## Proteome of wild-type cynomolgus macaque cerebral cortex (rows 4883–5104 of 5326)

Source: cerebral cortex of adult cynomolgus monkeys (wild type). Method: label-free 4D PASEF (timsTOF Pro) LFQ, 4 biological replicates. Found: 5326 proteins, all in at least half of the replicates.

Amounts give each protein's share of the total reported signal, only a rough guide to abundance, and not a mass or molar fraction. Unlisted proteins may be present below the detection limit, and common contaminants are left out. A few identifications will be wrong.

| gene name | protein | share (ppm) | detected in |
| --- | --- | --- | --- |
| EGM_15488 | RBR-type E3 ubiquitin transferase | 1.6 | 3/4 |
| OLFM2 | Olfactomedin 2 | 1.6 | 3/4 |
| EGM_15882 | RNA polymerase II-associated protein 1 | 1.6 | 4/4 |
| BLTP2 | Bridge-like lipid transfer protein family member 2 | 1.6 | 3/4 |
| FAM210A | Family with sequence similarity 210 member A | 1.6 | 4/4 |
| MID1 | Tripartite motif-containing protein 5 | 1.6 | 3/4 |
| EGM_05078 | LIM zinc-binding domain-containing protein | 1.6 | 4/4 |
| EGM_17947 | Zinc finger protein KOX15 | 1.6 | 4/4 |
| EGM_11743 | Lysophosphatidylcholine acyltransferase 2 | 1.6 | 3/4 |
| EGM_16908 | Serine/threonine-protein phosphatase 4 regulatory subunit 4 | 1.6 | 4/4 |
| EGM_06079 | Transmembrane protein 126B | 1.6 | 4/4 |
| GK2 | Glycerol kinase 2 | 1.6 | 3/4 |
| EGM_19337 | N-acylglucosamine 2-epimerase | 1.6 | 2/4 |
| EGM_02446 | TANGO2 | 1.6 | 4/4 |
| EGM_19526 | Gamma-glutamyltranspeptidase 1 | 1.6 | 3/4 |
| TOM1L1 | Target of myb1 like 1 membrane trafficking protein | 1.6 | 4/4 |
| CTTNBP2NL | CTTNBP2 N-terminal like | 1.6 | 4/4 |
| EGM_10787 | Xylulose kinase | 1.6 | 3/4 |
| ANAPC4 | Anaphase-promoting complex subunit 4 | 1.6 | 4/4 |
| EGM_14902 | Coiled-coil domain-containing protein 127 | 1.5 | 3/4 |
| ARID1A | AT-rich interaction domain 1A | 1.5 | 3/4 |
| POLR2E | DNA-directed RNA polymerase II subunit E | 1.5 | 4/4 |
| EGM_11534 | Acyl-coenzyme A synthetase ACSM5, mitochondrial | 1.5 | 3/4 |
| RPRD2 | Regulation of nuclear pre-mRNA domain containing 2 | 1.5 | 4/4 |
| PGM5 | Phosphoglucomutase 5 | 1.5 | 4/4 |
| YME1L1 | YME1 like 1 ATPase | 1.5 | 2/4 |
| EGM_19826 | GOLD domain-containing protein | 1.5 | 4/4 |
| EGM_12064 | N-acetylgalactosamine-6-sulfatase | 1.5 | 3/4 |
| G7PNV6 | MOB kinase activator 2 | 1.5 | 3/4 |
| KTI12 | KTI12 chromatin associated homolog | 1.5 | 4/4 |
| ARAP2 | ArfGAP with RhoGAP domain, ankyrin repeat and PH domain 2 | 1.5 | 3/4 |
| EGM_10718 | FYVE and coiled-coil domain-containing protein 1 | 1.5 | 2/4 |
| EGM_21088 | Aminotransferase class I/classII domain-containing protein | 1.5 | 3/4 |
| LDB3 | LIM domain binding 3 | 1.5 | 4/4 |
| G7P922 | ADP-dependent glucokinase | 1.5 | 3/4 |
| MASP2 | MBL associated serine protease 2 | 1.5 | 4/4 |
| EGM_18383 | Attractin-like protein 1 | 1.5 | 4/4 |
| PRKG2 | cGMP-dependent protein kinase | 1.5 | 4/4 |
| MON1B | Vacuolar fusion protein MON1 homolog B | 1.5 | 4/4 |
| SIGMAR1 | Sigma non-opioid intracellular receptor 1 | 1.5 | 3/4 |
| I7GES5 | Macaca fascicularis brain cDNA clone: QtrA-16680, similar to human spectrin, alpha, non-erythrocytic 1 (alpha-fodrin)(SPTAN1), mRNA, RefSeq: NM_003127.1 | 1.5 | 4/4 |
| EGM_18674 | LanC-like protein 3 | 1.5 | 2/4 |
| EGM_13173 | Valacyclovir hydrolase | 1.5 | 3/4 |
| SRA1 | Steroid receptor RNA activator 1 | 1.5 | 4/4 |
| EGM_17667 | Activity-regulated gene 3.1 protein-like protein | 1.5 | 3/4 |
| ARHGAP17 | Rho GTPase activating protein 17 | 1.5 | 4/4 |
| RLBP1 | Retinaldehyde binding protein 1 | 1.4 | 2/4 |
| GPR180 | G protein-coupled receptor 180 | 1.4 | 4/4 |
| AIFM2 | Apoptosis inducing factor mitochondria associated 2 | 1.4 | 3/4 |
| EGM_00554 | N-acetylaspartylglutamate synthase | 1.4 | 3/4 |
| EGM_06806 | Laminin G domain-containing protein | 1.4 | 4/4 |
| EGM_21106 | IRF tryptophan pentad repeat domain-containing protein | 1.4 | 3/4 |
| EGM_11287 | F-box/LRR-repeat protein 16 | 1.4 | 4/4 |
| LGMN | Legumain | 1.4 | 3/4 |
| EGM_04450 | UBC core domain-containing protein | 1.4 | 4/4 |
| MYL5 | Myosin light chain 5 | 1.4 | 4/4 |
| TTC39B | Tetratricopeptide repeat protein 39B | 1.4 | 4/4 |
| PLEKHM2 | Pleckstrin homology and RUN domain containing M2 | 1.4 | 4/4 |
| A0A2K5VKH4 | Calcium-activated potassium channel BK alpha subunit domain-containing protein | 1.4 | 3/4 |
| EGM_14535 | Placenta-specific ATP-binding cassette transporter | 1.4 | 3/4 |
| PCK2 | phosphoenolpyruvate carboxykinase (GTP) | 1.4 | 3/4 |
| EGM_15961 | N-acetylgalactosamine kinase | 1.4 | 2/4 |
| RNF20 | E3 ubiquitin protein ligase | 1.4 | 3/4 |
| RGS17 | Macaca fascicularis brain cDNA clone: QbsB-10155, similar to human regulator of G-protein signalling 17 (RGS17), mRNA, RefSeq: NM_012419.3 | 1.4 | 3/4 |
| EGM_20343 | VWFA domain-containing protein | 1.4 | 4/4 |
| CMTR1 | Cap-specific mRNA (nucleoside-2-O-)-methyltransferase 1 | 1.4 | 3/4 |
| EGM_14127 | Forkhead box O3 | 1.4 | 3/4 |
| EGM_05926 | Serum deprivation response factor-related gene product that binds to C-kinase | 1.4 | 3/4 |
| SRPK1 | Testis cDNA, clone: QtsA-15346, similar to human SFRS protein kinase 1 (SRPK1) | 1.4 | 3/4 |
| NECTIN2 | Nectin cell adhesion molecule 2 | 1.4 | 3/4 |
| ARHGAP45 | Rho GTPase activating protein 45 | 1.4 | 3/4 |
| XPO6 | Exportin 6 | 1.4 | 4/4 |
| CTNNBL1 | Catenin beta like 1 | 1.4 | 3/4 |
| EGM_15474 | Cadherin domain-containing protein | 1.4 | 4/4 |
| EGM_16277 | Aminopeptidase | 1.4 | 4/4 |
| G7PMD9 | BMP-2-inducible protein kinase C-terminal domain-containing protein | 1.4 | 4/4 |
| A0A2K5VBX5 | Leucine-rich repeat flightless-interacting protein 1 | 1.4 | 2/4 |
| CASP3 | Caspase-3 | 1.4 | 4/4 |
| I7GDN5 | Macaca fascicularis brain cDNA clone: QflA-23190, similar to human transferrin (TF), mRNA, RefSeq: NM_001063.2 | 1.4 | 3/4 |
| ANKRD50 | Ankyrin repeat domain containing 50 | 1.4 | 4/4 |
| ARMCX2 | Armadillo repeat containing X-linked 2 | 1.3 | 4/4 |
| ND1 | NADH-ubiquinone oxidoreductase chain 1 | 1.3 | 3/4 |
| A0A2K5UE84 | Calpain small subunit 1 | 1.3 | 4/4 |
| PRKN | Parkin RBR E3 ubiquitin protein ligase | 1.3 | 4/4 |
| EGM_17318 | Regulator of G-protein signaling 20 | 1.3 | 4/4 |
| EGM_06548 | Sarcosine dehydrogenase, mitochondrial | 1.3 | 3/4 |
| EGM_18814 | Faciogenital dysplasia 1 protein | 1.3 | 3/4 |
| EGM_20241 | MACPF domain-containing protein | 1.3 | 3/4 |
| PBX1 | PBX homeobox 1 | 1.3 | 2/4 |
| NHP2 | Ribonucloprotein | 1.3 | 2/4 |
| EGM_00791 | Nerve injury-induced protein 1 | 1.3 | 4/4 |
| GLB1 | Beta-galactosidase | 1.3 | 3/4 |
| TIA1 | TIA1 cytotoxic granule associated RNA binding protein | 1.3 | 4/4 |
| UBE2E2 | Ubiquitin conjugating enzyme E2 E2 | 1.3 | 3/4 |
| EGM_07543 | Serum-spreading factor | 1.3 | 4/4 |
| EGM_09269 | Transcription activator BRG1 | 1.3 | 4/4 |
| TMEFF2 | Transmembrane protein with EGF like and two follistatin like domains 2 | 1.3 | 4/4 |
| AOX1 | Aldehyde oxidase 1 | 1.3 | 4/4 |
| EGM_11867 | Solute carrier family 12 member 4 | 1.3 | 3/4 |
| I7GH94 | Macaca fascicularis brain cDNA clone: QmoA-11519, similar to human polymerase I and transcript release factor (PTRF), mRNA, RefSeq: NM_012232.2 | 1.3 | 3/4 |
| EGM_02059 | Rab3-interacting molecule 4 | 1.3 | 4/4 |
| EGM_09001 | WD repeat-containing protein 18 | 1.3 | 4/4 |
| FKBP1B | peptidylprolyl isomerase | 1.3 | 3/4 |
| EGM_12944 | Calponin-homology (CH) domain-containing protein | 1.3 | 3/4 |
| NUP160 | Nucleoporin 160 | 1.3 | 3/4 |
| A0A2K5TSU7 | Coiled-coil domain-containing protein 114 | 1.2 | 4/4 |
| SLC7A2 | Solute carrier family 7 member 2 | 1.2 | 3/4 |
| CDK7 | Cyclin-dependent kinase 7 | 1.2 | 3/4 |
| NHLRC2 | NHL repeat containing 2 | 1.2 | 3/4 |
| ZMYND8 | Zinc finger MYND-type containing 8 | 1.2 | 4/4 |
| CA8 | Carbonic anhydrase 8 | 1.2 | 3/4 |
| GGT5 | Gamma-glutamyltransferase 5 | 1.2 | 4/4 |
| RAI14 | Retinoic acid induced 14 | 1.2 | 3/4 |
| TGFB1I1 | Transforming growth factor beta-1-induced transcript 1 protein | 1.2 | 4/4 |
| INTS3 | Integrator complex subunit 3 | 1.2 | 4/4 |
| SLC6A3 | Sodium-dependent dopamine transporter | 1.2 | 4/4 |
| GABRA3 | Gamma-aminobutyric acid type A receptor subunit alpha3 | 1.2 | 2/4 |
| EGM_03767 | Acyl-CoA dehydrogenase family member 10 | 1.2 | 4/4 |
| EGM_15391 | Protein transport protein Sec24A | 1.2 | 4/4 |
| LDB2 | LIM domain binding 2 | 1.2 | 2/4 |
| LRMDA | Leucine rich melanocyte differentiation associated | 1.2 | 4/4 |
| CAPN7 | Calpain 7 | 1.2 | 4/4 |
| IPO4 | Importin 4 | 1.2 | 4/4 |
| PTX3 | Pentraxin 3 | 1.2 | 4/4 |
| NANP | N-acetylneuraminic acid phosphatase | 1.2 | 3/4 |
| MIGA1 | Mitoguardin 1 | 1.1 | 2/4 |
| TRMT112 | Multifunctional methyltransferase subunit TRM112-like protein | 1.1 | 3/4 |
| ROBO1 | Roundabout guidance receptor 1 | 1.1 | 3/4 |
| OAS2 | 2-5 oligoadenylate synthase | 1.1 | 2/4 |
| SDF4 | 45 kDa calcium-binding protein | 1.1 | 4/4 |
| FAM185A | Family with sequence similarity 185 member A | 1.1 | 3/4 |
| EGM_08033 | EF-hand domain-containing protein | 1.1 | 3/4 |
| CBLN4 | Cerebellin 4 precursor | 1.1 | 3/4 |
| MFSD6 | Major facilitator superfamily domain containing 6 | 1.1 | 4/4 |
| EGM_16158 | alpha-mannosidase | 1.1 | 4/4 |
| BTN2A1 | Butyrophilin subfamily 2 member A1 | 1.1 | 3/4 |
| EGM_12202 | Chloride intracellular channel protein | 1.1 | 3/4 |
| EGM_01555 | protein-tyrosine-phosphatase | 1.1 | 4/4 |
| ARIH2 | RBR-type E3 ubiquitin transferase | 1.1 | 3/4 |
| SLC13A3 | Solute carrier family 13 member 3 | 1.1 | 3/4 |
| CTSC | Dipeptidyl peptidase 1 | 1.1 | 3/4 |
| MED11 | Mediator of RNA polymerase II transcription subunit 11 | 1.1 | 4/4 |
| P4HTM | Prolyl 4-hydroxylase, transmembrane | 1.1 | 4/4 |
| CTSZ | cathepsin X | 1.1 | 4/4 |
| EGM_14285 | RELT-like protein 1 | 1.1 | 3/4 |
| LGI4 | Leucine rich repeat LGI family member 4 | 1.1 | 2/4 |
| EGM_15107 | Serine/arginine-rich-splicing regulatory protein 86 | 1.1 | 4/4 |
| SENP8 | SUMO peptidase family member, NEDD8 specific | 1.1 | 3/4 |
| EGM_04316 | protein-serine/threonine phosphatase | 1.1 | 4/4 |
| EGM_01112 | Protein S100 | 1.1 | 3/4 |
| EGM_08669 | Tubulin beta chain | 1.1 | 3/4 |
| A0A7N9D426 | Negative elongation factor complex member B | 1.1 | 2/4 |
| ACHE | Carboxylic ester hydrolase | 1.1 | 4/4 |
| CIAO3 | Cytosolic iron-sulfur assembly component 3 | 1.1 | 4/4 |
| FBP1 | fructose-bisphosphatase | 1.1 | 3/4 |
| TKT | Transketolase | 1.1 | 3/4 |
| PAOX | Polyamine oxidase | 1.1 | 3/4 |
| EGM_20437 | Guanine nucleotide exchange factor MSS4 | 1.1 | 4/4 |
| EGM_18278 | Stearoyl-CoA 9-desaturase | 1.1 | 4/4 |
| GRK6 | G protein-coupled receptor kinase | 1.1 | 4/4 |
| MINDY3 | Ubiquitin carboxyl-terminal hydrolase MINDY-3 | 1.1 | 4/4 |
| TMEM201 | Transmembrane protein 201 | 1.1 | 3/4 |
| EGM_20173 | Muscarinic acetylcholine receptor | 1.1 | 4/4 |
| SCPEP1 | Carboxypeptidase | 1.1 | 3/4 |
| EGM_01882 | YTH domain-containing family protein | 1 | 4/4 |
| ADAM9 | ADAM metallopeptidase domain 9 | 1 | 4/4 |
| SUGCT | Succinyl-CoA:glutarate-CoA transferase | 1 | 2/4 |
| CNN2 | Calponin | 1 | 2/4 |
| EGM_00787 | BICD2 protein | 1 | 4/4 |
| EGM_14138 | Pre-mRNA-splicing regulator WTAP | 1 | 4/4 |
| EGM_16529 | HEAT repeat-containing protein 5A | 1 | 4/4 |
| C5 | Complement C5 | 1 | 3/4 |
| EGM_05449 | Zinc finger protein-like 1 | 1 | 3/4 |
| EGM_06196 | Glycosyl transferase CAP10 domain-containing protein | 1 | 3/4 |
| ABCA1 | ATP binding cassette subfamily A member 1 | 1 | 3/4 |
| DOCK11 | Dedicator of cytokinesis 11 | 1 | 3/4 |
| EGM_07256 | Sedoheptulokinase | 1 | 3/4 |
| CHRM4 | Muscarinic acetylcholine receptor | 0.98 | 4/4 |
| EGM_07622 | Schlafen family member 5 | 0.97 | 2/4 |
| EGM_02674 | MICAL-like protein 1 | 0.97 | 3/4 |
| PLSCR2 | Phospholipid scramblase | 0.96 | 4/4 |
| C7 | Complement C7 | 0.96 | 4/4 |
| IGFBP6 | Insulin-like growth factor-binding protein 6 | 0.94 | 3/4 |
| A0A7N9CIB1 | PTB-containing, cubilin and LRP1-interacting protein | 0.94 | 2/4 |
| EGM_04135 | Calcitonin gene-related peptide type 1 receptor | 0.94 | 4/4 |
| CYP20A1 | Cytochrome P450 family 20 subfamily A member 1 | 0.94 | 4/4 |
| DNAJC9 | DnaJ heat shock protein family (Hsp40) member C9 | 0.93 | 2/4 |
| SNX15 | Sorting nexin 15 | 0.93 | 2/4 |
| EGM_17571 | CUB and sushi multiple domains protein 3 | 0.92 | 2/4 |
| ITGA2 | Integrin subunit alpha 2 | 0.92 | 3/4 |
| GIMAP1 | GTPase, IMAP family member 1 | 0.92 | 3/4 |
| G8F2J6 | RRM domain-containing protein | 0.92 | 4/4 |
| EGM_08752 | Tetratricopeptide repeat protein 39C | 0.91 | 3/4 |
| EGM_14481 | Insulin-like growth factor-binding protein 7 | 0.91 | 4/4 |
| SCN7A | Sodium channel protein | 0.91 | 4/4 |
| POGZ | Pogo transposable element derived with ZNF domain | 0.91 | 3/4 |
| NCKAP1L | NCK associated protein 1 like | 0.91 | 4/4 |
| PLS1 | Plastin 1 | 0.9 | 3/4 |
| MYO1F | Myosin IF | 0.9 | 4/4 |
| INPP5B | phosphoinositide 5-phosphatase | 0.9 | 3/4 |
| IPCEF1 | Interaction protein for cytohesin exchange factors 1 | 0.9 | 2/4 |
| EGM_07231 | WD repeat-containing protein 81 | 0.9 | 3/4 |
| PLPP1 | Phospholipid phosphatase 1 | 0.9 | 3/4 |
| EGM_03124 | Copine VIII | 0.89 | 3/4 |
| EMILIN1 | Elastin microfibril interfacer 1 | 0.89 | 4/4 |
| I7G7R9 | RNA-binding protein with serine-rich domain 1 | 0.89 | 2/4 |
| MED8 | Elongation of very long chain fatty acids protein | 0.88 | 4/4 |
| SLC22A17 | Solute carrier family 22 member 17 | 0.88 | 3/4 |
| TNNI3K | TNNI3 interacting kinase | 0.88 | 4/4 |
| SLC25A32 | Solute carrier family 25 member 32 | 0.87 | 3/4 |
| EGM_01957 | Cleavage stimulation factor 50 kDa subunit | 0.87 | 3/4 |
| CD36 | CD36 molecule | 0.87 | 3/4 |
| MORF4L1 | MRG domain-containing protein | 0.87 | 2/4 |
| DIS3 | DIS3 homolog, exosome endoribonuclease and 3-5 exoribonuclease | 0.86 | 4/4 |
| DDN | Dendrin | 0.86 | 3/4 |
| HMBS | hydroxymethylbilane synthase | 0.86 | 2/4 |
| TAPBP | TAP binding protein | 0.85 | 3/4 |
| JOSD2 | ubiquitinyl hydrolase 1 | 0.85 | 2/4 |
| A0A2K5U8W4 | Ig-like domain-containing protein | 0.85 | 2/4 |
| TK2 | Thymidine kinase 2, mitochondrial | 0.85 | 2/4 |
| DAO | D-amino-acid oxidase | 0.85 | 4/4 |
| EGM_06229 | 6-pyruvoyl tetrahydrobiopterin synthase | 0.84 | 4/4 |